**CD630_21630 Alanine--tRNA ligase in Clostridioides difficile**

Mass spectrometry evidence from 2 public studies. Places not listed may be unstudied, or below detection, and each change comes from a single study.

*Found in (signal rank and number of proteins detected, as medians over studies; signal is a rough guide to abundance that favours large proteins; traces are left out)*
  cultured cells (Clostridioides difficile with Agathobacter rectalis)  #760 of 1700 (1 study)
  cultured cells  #1000 of 1700 (2 studies, 940 to 1100)

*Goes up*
  co-culture with Agathobacter rectalis vs mono-culture [Clostridioides difficile 630 grown anaerobically in mGAM medium]: 1.7× (n=4)